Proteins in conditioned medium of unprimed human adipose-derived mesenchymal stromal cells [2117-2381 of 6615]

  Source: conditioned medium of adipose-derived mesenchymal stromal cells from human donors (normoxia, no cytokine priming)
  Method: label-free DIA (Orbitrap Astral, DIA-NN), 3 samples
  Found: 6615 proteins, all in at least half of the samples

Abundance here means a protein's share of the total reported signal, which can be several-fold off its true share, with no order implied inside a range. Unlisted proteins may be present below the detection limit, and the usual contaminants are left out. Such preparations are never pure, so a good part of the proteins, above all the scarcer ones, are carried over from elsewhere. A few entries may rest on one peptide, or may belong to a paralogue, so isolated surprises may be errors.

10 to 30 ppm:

| Symbol | Description | Known location |
| --- | --- | --- |
| ABI1 | Abl interactor 1 | cytoplasm and nucleus |
| ACTL6A | Actin-like protein 6A | nucleus |
| ACTR1B | Beta-centractin | cytoplasm and cytoskeleton |
| ADAM15 | Disintegrin and metalloproteinase domain-containing protein 15 | endomembrane system and cell junction |
| ADAM19 | Disintegrin and metalloproteinase domain-containing protein 19 | membrane |
| ADI1 | Acireductone dioxygenase | cytoplasm and nucleus |
| ADPGK | ADP-dependent glucokinase | secreted |
| AIFM2 | Ferroptosis suppressor protein 1 | lipid droplet and cell membrane |
| AMY1B/AMY1C/AMY1A | Alpha-amylase 1B | secreted |
| ANK2 | Ankyrin-2 | cytoplasm and cytoskeleton |
| ANXA7 | Annexin A7 |  |
| APCS | Serum amyloid P-component | secreted |
| APPL2 | DCC-interacting protein 13-beta | early endosome membrane and nucleus |
| ARF6 | ADP-ribosylation factor 6 | cytoplasm and cytosol |
| ARFGAP3 | ADP-ribosylation factor GTPase-activating protein 3 | cytoplasm and Golgi |
| ARHGAP18 | Rho GTPase-activating protein 18 | cytoplasm |
| ARL2 | ADP-ribosylation factor-like protein 2 | mitochondrion and cytoplasm |
| ARL6IP1 | ADP-ribosylation factor-like protein 6-interacting protein 1 | endomembrane system and endoplasmic reticulum |
| ARMT1 | Damage-control phosphatase ARMT1 |  |
| ARSB | Arylsulfatase B | lysosome and cell surface |
| ATP5PF | ATP synthase peripheral stalk subunit F6, mitochondrial | mitochondrion |
| ATP6V0D1 | V-type proton ATPase subunit d 1 | membrane and lysosome |
| CA12 | Carbonic anhydrase 12 | membrane and cell membrane |
| CASK | Peripheral plasma membrane protein CASK | nucleus and cytoplasm |
| CBFB | Core-binding factor subunit beta | nucleus |
| CC2D1B | Coiled-coil and C2 domain-containing protein 1B | nucleus |
| CDC42BPB | Serine/threonine-protein kinase MRCK beta | cytoplasm and cell membrane |
| CDK5RAP3 | CDK5 regulatory subunit-associated protein 3 | endoplasmic reticulum and cytoplasm |
| CDKN2AIPNL | CDKN2AIP N-terminal-like protein |  |
| CERS5 | Ceramide synthase 5 | endoplasmic reticulum |
| CHCHD3 | MICOS complex subunit MIC19 | mitochondrion and cytoplasm |
| CHERP | Calcium homeostasis endoplasmic reticulum protein | cytoplasm and perinuclear region |
| CHMP2A | Charged multivesicular body protein 2a | late endosome membrane and nucleus |
| CHORDC1 | Cysteine and histidine-rich domain-containing protein 1 |  |
| CHRAC1 | Chromatin accessibility complex protein 1 | nucleus |
| CLASP1 | CLIP-associating protein 1 | cytoplasm and cytoskeleton |
| CLIP1 | CAP-Gly domain-containing linker protein 1 | cytoplasm and cytoskeleton |
| CNN1 | Calponin-1 |  |
| CNOT1 | CCR4-NOT transcription complex subunit 1 | cytoplasm and p-body |
| CRIP1 | Cysteine-rich protein 1 |  |
| CSDE1 | Cold shock domain-containing protein E1 | cytoplasm and stress granule |
| CSNK2A1 | Casein kinase II subunit alpha | nucleus |
| CSTF2 | Cleavage stimulation factor subunit 2 | nucleus |
| CTNND1 | Catenin delta-1 | cell junction and adherens junction |
| CTPS2 | CTP synthase 2 |  |
| CUL4B | Cullin-4B | cytoplasm and nucleus |
| CYRIB | CYFIP-related Rac1 interactor B | membrane and mitochondrion |
| DAB2 | Disabled homolog 2 | cytoplasm and cytoplasmic vesicle |
| DAD1 | Dolichyl-diphosphooligosaccharide--protein glycosyltransferase subunit DAD1 | endoplasmic reticulum |
| DAP | Death-associated protein 1 |  |
| DARS2 | Aspartate--tRNA ligase, mitochondrial | mitochondrion |
| DCPS | m7GpppX diphosphatase | cytoplasm and nucleus |
| DDR2 | Discoidin domain-containing receptor 2 | cell membrane |
| DDX52 | Probable ATP-dependent RNA helicase DDX52 | nucleus and nucleolus |
| DMBT1 | Scavenger receptor cysteine-rich domain-containing protein DMBT1 | secreted |
| DMKN | Dermokine | secreted |
| DNAJB4 | DnaJ homolog subfamily B member 4 | cytoplasm and cell membrane |
| DNPH1 | 5-hydroxymethyl-dUMP N-hydrolase | cytoplasm and nucleus |
| DPP9 | Dipeptidyl peptidase 9 | cytoplasm and cytosol |
| DR1 | Protein Dr1 | nucleus |
| DTYMK | Thymidylate kinase |  |
| DUSP3 | Dual specificity protein phosphatase 3 | nucleus and cytoplasm |
| EFNB1 | Ephrin-B1 | cell membrane and membrane raft |
| EIF1AX | Eukaryotic translation initiation factor 1A, X-chromosomal | cytoplasm |
| EIF4A2 | Eukaryotic initiation factor 4A-II |  |
| EIF4G3 | Eukaryotic translation initiation factor 4 gamma 3 |  |
| ELMOD2 | ELMO domain-containing protein 2 |  |
| EMC1 | ER membrane protein complex subunit 1 | endoplasmic reticulum |
| ENAH | Protein enabled homolog | cytoplasm and cytoskeleton |
| ENOSF1 | Mitochondrial enolase superfamily member 1 | mitochondrion |
| ERAP2 | Endoplasmic reticulum aminopeptidase 2 | endoplasmic reticulum |
| ERC1 | ELKS/Rab6-interacting/CAST family member 1 | cytoplasm and cytoskeleton |
| ESRP2 | Epithelial splicing regulatory protein 2 | nucleus |
| ETHE1 | Persulfide dioxygenase ETHE1, mitochondrial | cytoplasm and nucleus |
| EXOC3 | Exocyst complex component 3 | cytoplasm and perinuclear region |
| F3 | Tissue factor | membrane and secreted |
| FAM180A | Protein FAM180A | secreted |
| FAM50A | Protein FAM50A | nucleus |
| FGL2 | Fibroleukin | secreted |
| FLRT2 | Leucine-rich repeat transmembrane protein FLRT2 | cell membrane and endoplasmic reticulum |
| FTO | Alpha-ketoglutarate-dependent dioxygenase FTO | nucleus and cytoplasm |
| FUT11 | GDP-fucose protein O-fucosyltransferase 4 | endoplasmic reticulum |
| GALNT1 | Polypeptide N-acetylgalactosaminyltransferase 1 | Golgi and secreted |
| GAS1 | Growth arrest-specific protein 1 | cell membrane |
| GCLM | Glutamate--cysteine ligase regulatory subunit |  |
| GCSH | Glycine cleavage system H protein, mitochondrial | mitochondrion |
| GDF15 | Growth/differentiation factor 15 | secreted |
| GGCT | Gamma-glutamylcyclotransferase |  |
| GGPS1 | Geranylgeranyl pyrophosphate synthase | cytoplasm and perinuclear region |
| GGT5 | Glutathione hydrolase 5 proenzyme | membrane |
| GLIPR2 | Golgi-associated plant pathogenesis-related protein 1 | Golgi |
| GNA13 | Guanine nucleotide-binding protein subunit alpha-13 | cell membrane and melanosome |
| GNAI3 | Guanine nucleotide-binding protein G(i) subunit alpha-3 | cytoplasm and cell membrane |
| GOLGB1 | Golgin subfamily B member 1 | Golgi |
| GOLPH3 | Golgi phosphoprotein 3 | Golgi and mitochondrion |
| GPC4 | Glypican-4 | cell membrane and secreted |
| GPX7 | Glutathione peroxidase 7 | secreted |
| GRWD1 | Glutamate-rich WD repeat-containing protein 1 | nucleus and nucleolus |
| GSK3A | Glycogen synthase kinase-3 alpha |  |
| H1-10 | Histone H1.10 | nucleus and chromosome |
| HAT1 | Histone acetyltransferase type B catalytic subunit | nucleus and mitochondrion |
| HEBP1 | Heme-binding protein 1 | cytoplasm |
| HIBADH | 3-hydroxyisobutyrate dehydrogenase, mitochondrial | mitochondrion |
| HLA-B | HLA class I histocompatibility antigen, B alpha chain | cell membrane and endoplasmic reticulum |
| HMBS | Porphobilinogen deaminase | cytoplasm and cytosol |
| HSPA2 | Heat shock-related 70 kDa protein 2 | cytoplasm and cytoskeleton |
| HYPK | Huntingtin-interacting protein K | nucleus and cytoplasm |
| IGF2BP1 | Insulin-like growth factor 2 mRNA-binding protein 1 | nucleus and cytoplasm |
| IGF2BP2 | Insulin-like growth factor 2 mRNA-binding protein 2 | nucleus and cytoplasm |
| IPO4 | Importin-4 | cytoplasm and nucleus |
| ITFG1 | T-cell immunomodulatory protein | secreted and membrane |
| ITGB3 | Integrin beta-3 | cell membrane and cell projection |
| JAK1 | Tyrosine-protein kinase JAK1 | endomembrane system |
| JPT1 | Jupiter microtubule associated homolog 1 | nucleus and cytoplasm |
| KANK2 | KN motif and ankyrin repeat domain-containing protein 2 | cytoplasm and mitochondrion |
| KIAA0319L | Dyslexia-associated protein KIAA0319-like protein | cytoplasmic granule membrane and Golgi |
| KRR1 | KRR1 small subunit processome component homolog | nucleus and nucleolus |
| KRT18 | Keratin, type I cytoskeletal 18 | nucleus and cytoplasm |
| LAMTOR2 | Ragulator complex protein LAMTOR2 | late endosome membrane and lysosome |
| LANCL1 | Glutathione S-transferase LANCL1 | cytoplasm and cell membrane |
| LARS2 | Leucine--tRNA ligase, mitochondrial | mitochondrion |
| LMCD1 | LIM and cysteine-rich domains protein 1 | cytoplasm and nucleus |
| LPCAT1 | Lysophosphatidylcholine acyltransferase 1 | endoplasmic reticulum and Golgi |
| LRRC47 | Leucine-rich repeat-containing protein 47 |  |
| LSM7 | U6 snRNA-associated Sm-like protein LSm7 | nucleus |
| LZIC | Protein LZIC |  |
| MAGT1 | Dolichyl-diphosphooligosaccharide--protein glycosyltransferase subunit MAGT1 | cell membrane and endoplasmic reticulum |
| MAMDC2 | MAM domain-containing protein 2 | secreted and extracellular space |
| MAN1B1 | Endoplasmic reticulum mannosyl-oligosaccharide 1,2-alpha-mannosidase | endoplasmic reticulum |
| MAP1S | Microtubule-associated protein 1S | nucleus and cytoplasm |
| MAP2K3 | Dual specificity mitogen-activated protein kinase kinase 3 |  |
| MB21D2 | Nucleotidyltransferase MB21D2 |  |
| MBTPS1 | Membrane-bound transcription factor site-1 protease | endoplasmic reticulum and Golgi |
| MCAM | Cell surface glycoprotein MUC18 | membrane |
| MCM5 | DNA replication licensing factor MCM5 | nucleus and chromosome |
| MCM6 | DNA replication licensing factor MCM6 | nucleus and chromosome |
| MGP | Matrix Gla protein | secreted |
| MIA3 | Transport and Golgi organization protein 1 homolog | endoplasmic reticulum |
| MMP19 | Matrix metalloproteinase-19 | secreted and extracellular space |
| MMS19 | MMS19 nucleotide excision repair protein homolog | nucleus and cytoplasm |
| MRGPRF | Mas-related G-protein coupled receptor member F | cell membrane |
| MRPL12 | Large ribosomal subunit protein bL12m | mitochondrion |
| MRPL49 | Large ribosomal subunit protein mL49 | mitochondrion |
| MRPS27 | Small ribosomal subunit protein mS27 | cytoplasm and mitochondrion |
| MST1 | Hepatocyte growth factor-like protein | secreted |
| MYG1 | MYG1 exonuclease | nucleus and nucleoplasm |
| MYO1E | Unconventional myosin-Ie | cytoplasm and cytoskeleton |
| MYO9B | Unconventional myosin-IXb | cytoplasm and cell cortex |
| NAE1 | NEDD8-activating enzyme E1 regulatory subunit | cell membrane |
| NAGA | Alpha-N-acetylgalactosaminidase | lysosome |
| NDRG3 | Protein NDRG3 |  |
| NDUFA13 | NADH dehydrogenase [ubiquinone] 1 alpha subcomplex subunit 13 | mitochondrion and nucleus |
| NDUFA9 | NADH dehydrogenase [ubiquinone] 1 alpha subcomplex subunit 9, mitochondrial | mitochondrion |
| NDUFB4 | NADH dehydrogenase [ubiquinone] 1 beta subcomplex subunit 4 | mitochondrion |
| NDUFS2 | NADH dehydrogenase [ubiquinone] iron-sulfur protein 2, mitochondrial | mitochondrion |
| NDUFS8 | NADH dehydrogenase [ubiquinone] iron-sulfur protein 8, mitochondrial | mitochondrion |
| NEK9 | Serine/threonine-protein kinase Nek9 | cytoplasm and nucleus |
| NIBAN1 | Protein Niban 1 | cytoplasm and membrane |
| NPR2 | Atrial natriuretic peptide receptor 2 | cell membrane |
| NRBF2 | Nuclear receptor-binding factor 2 | nucleus and cytoplasm |
| NT5C2 | Cytosolic purine 5'-nucleotidase | cytoplasm and cytosol |
| NUFIP2 | FMR1-interacting protein NUFIP2 | nucleus and cytoplasm |
| OGDH | 2-oxoglutarate dehydrogenase complex component E1 | mitochondrion and nucleus |
| P3H4 | Endoplasmic reticulum protein SC65 | endoplasmic reticulum |
| PACSIN2 | Protein kinase C and casein kinase substrate in neurons protein 2 | cytoplasm and cytoskeleton |
| PAM16 | Mitochondrial import inner membrane translocase subunit TIM16 | mitochondrion |
| PCDH18 | Protocadherin-18 | cell membrane |
| PCDHGC3 | Protocadherin gamma-C3 | cell membrane |
| PGF | Placenta growth factor | secreted |
| PGP | Glycerol-3-phosphate phosphatase |  |
| PITRM1 | Presequence protease, mitochondrial | mitochondrion |
| PKP1 | Plakophilin-1 | cell junction and desmosome |
| PLD3 | 5'-3' exonuclease PLD3 | endoplasmic reticulum and lysosome |
| PPID | Peptidyl-prolyl cis-trans isomerase D | cytoplasm and nucleus |
| PPIL1 | Peptidyl-prolyl cis-trans isomerase-like 1 | nucleus |
| PPP3CB | Serine/threonine-protein phosphatase 2B catalytic subunit beta isoform | cytoplasm |
| PPT1 | Palmitoyl-protein thioesterase 1 | lysosome and secreted |
| PRPF6 | Pre-mRNA-processing factor 6 | nucleus and nucleoplasm |
| PSG5 | Pregnancy-specific beta-1-glycoprotein 5 | secreted |
| PSMG1 | Proteasome assembly chaperone 1 | cytoplasm and endoplasmic reticulum |
| PSPC1 | Paraspeckle component 1 | nucleus and nucleolus |
| PURB | Transcriptional regulator protein Pur-beta | nucleus |
| PYCR3 | Pyrroline-5-carboxylate reductase 3 | cytoplasm |
| PYGM | Glycogen phosphorylase, muscle form |  |
| RAB23 | Ras-related protein Rab-23 | cell membrane and cytoplasm |
| RAB35 | Ras-related protein Rab-35 | cell membrane and membrane |
| RAB3B | Ras-related protein Rab-3B | cell membrane and Golgi |
| RALBP1 | RalA-binding protein 1 | cell membrane and cytoplasm |
| RANBP3 | Ran-binding protein 3 | cytoplasm and nucleus |
| RAPGEF1 | Rap guanine nucleotide exchange factor 1 | early endosome |
| RASA3 | Ras GTPase-activating protein 3 | cell membrane |
| RECK | Reversion-inducing cysteine-rich protein with Kazal motifs | cell membrane |
| RER1 | Protein RER1 | Golgi |
| RHOT2 | Mitochondrial Rho GTPase 2 | mitochondrion |
| RPA3 | Replication protein A 14 kDa subunit | nucleus |
| RPRD1B | Regulation of nuclear pre-mRNA domain-containing protein 1B | nucleus |
| RPS29 | Small ribosomal subunit protein uS14 | cytoplasm and cytosol |
| RRAGA | Ras-related GTP-binding protein A | cytoplasm and nucleus |
| RRP8 | Ribosomal RNA-processing protein 8 | nucleus and nucleolus |
| RSL1D1 | Ribosomal L1 domain-containing protein 1 | nucleus and nucleolus |
| SAFB | Scaffold attachment factor B1 | nucleus |
| SAFB2 | Scaffold attachment factor B2 | cytoplasm and nucleus |
| SAMM50 | Sorting and assembly machinery component 50 homolog | mitochondrion and cytoplasm |
| SBF1 | Myotubularin-related protein 5 | cytoplasm and perinuclear region |
| SDF2 | Stromal cell-derived factor 2 | secreted |
| SEC14L2 | SEC14-like protein 2 | cytoplasm and nucleus |
| SEC16A | Protein transport protein Sec16A | endoplasmic reticulum and Golgi |
| SELENOP | Selenoprotein P | secreted |
| SEMA5A | Semaphorin-5A | membrane |
| SERPINA3 | Alpha-1-antichymotrypsin | secreted |
| SF3A2 | Splicing factor 3A subunit 2 | nucleus |
| SFRP1 | Secreted frizzled-related protein 1 | secreted |
| SGCE | Epsilon-sarcoglycan | cell membrane and sarcolemma |
| SH3PXD2B | SH3 and PX domain-containing protein 2B | cytoplasm and cell projection |
| SLC16A3 | Monocarboxylate transporter 4 | cell membrane and basolateral cell membrane |
| SNRNP40 | U5 small nuclear ribonucleoprotein 40 kDa protein | nucleus |
| SNRPA1 | U2 small nuclear ribonucleoprotein A' | nucleus |
| SNRPC | U1 small nuclear ribonucleoprotein C | nucleus |
| SNX1 | Sorting nexin-1 | endosome membrane and Golgi |
| SNX27 | Sorting nexin-27 | early endosome membrane and cytoplasm |
| SPHK1 | Sphingosine kinase 1 | cytoplasm and nucleus |
| SRP54 | Signal recognition particle subunit SRP54 | nucleus and cytoplasm |
| SRP68 | Signal recognition particle subunit SRP68 | cytoplasm and nucleus |
| SRRM1 | Serine/arginine repetitive matrix protein 1 | nucleus |
| SRSF11 | Serine/arginine-rich splicing factor 11 | nucleus |
| STX8 | Syntaxin-8 | membrane |
| SUCLG1 | Succinate--CoA ligase [ADP/GDP-forming] subunit alpha, mitochondrial | mitochondrion |
| SYMPK | Symplekin | cytoplasm and cytoskeleton |
| SYNE1 | Nesprin-1 | nucleus and cytoplasm |
| SYNJ2 | Synaptojanin-2 | cytoplasm and cell membrane |
| SYPL1 | Synaptophysin-like protein 1 | cytoplasmic vesicle membrane and melanosome |
| TAGLN3 | Transgelin-3 |  |
| TBCD | Tubulin-specific chaperone D | cell junction and tight junction |
| TCAF1 | TRPM8 channel-associated factor 1 | cell membrane |
| TES | Testin | cytoplasm and cell junction |
| TGFB3 | Transforming growth factor beta-3 proprotein | secreted and extracellular space |
| TMED5 | Transmembrane emp24 domain-containing protein 5 | endoplasmic reticulum and Golgi |
| TMEM109 | Voltage-gated monoatomic cation channel TMEM109 | nucleus and endoplasmic reticulum |
| TMEM167A | Protein kish-A | Golgi |
| TMX4 | Thioredoxin-related transmembrane protein 4 | nucleus and endoplasmic reticulum |
| TOMM34 | Mitochondrial import receptor subunit TOM34 | cytoplasm and mitochondrion |
| TOP1 | DNA topoisomerase 1 | nucleus and nucleolus |
| TOR1AIP1 | Torsin-1A-interacting protein 1 | nucleus |
| TP53RK | EKC/KEOPS complex subunit TP53RK | cytoplasm and nucleus |
| TRPV2 | Transient receptor potential cation channel subfamily V member 2 | cell membrane and cytoplasm |
| TSG101 | Tumor susceptibility gene 101 protein | cytoplasm and early endosome membrane |
| TSKU | Tsukushi | secreted |
| TUBB2A | Tubulin beta-2A chain | cytoplasm and cytoskeleton |
| UACA | Uveal autoantigen with coiled-coil domains and ankyrin repeats | nucleus and cytoplasm |
| UBA6 | Ubiquitin-like modifier-activating enzyme 6 |  |
| UBE2O | (E3-independent) E2 ubiquitin-conjugating enzyme | cytoplasm and nucleus |
| UBE2R2 | Ubiquitin-conjugating enzyme E2 R2 |  |
| UBXN4 | UBX domain-containing protein 4 | endoplasmic reticulum and nucleus |
| UFL1 | E3 UFM1-protein ligase 1 | endoplasmic reticulum and cytoplasm |
| URM1 | Ubiquitin-related modifier 1 | cytoplasm |
| USP39 | Ubiquitin carboxyl-terminal hydrolase 39 | nucleus |
| VAMP7 | Vesicle-associated membrane protein 7 | cytoplasmic vesicle and secretory vesicle membrane |
| VPS13C | Intermembrane lipid transfer protein VPS13C | mitochondrion and lipid droplet |
| VPS50 | Syndetin | recycling endosome and membrane |
| WBP11 | WW domain-binding protein 11 | nucleus and cytoplasm |
| WDR47 | WD repeat-containing protein 47 | cytoplasm and cytoskeleton |
| WNT5A | Protein Wnt-5a | secreted and extracellular space |
| XPO7 | Exportin-7 | cytoplasm and nucleus |
| ZNF428 | Zinc finger protein 428 |  |
| ZPR1 | Zinc finger protein ZPR1 | nucleus and nucleolus |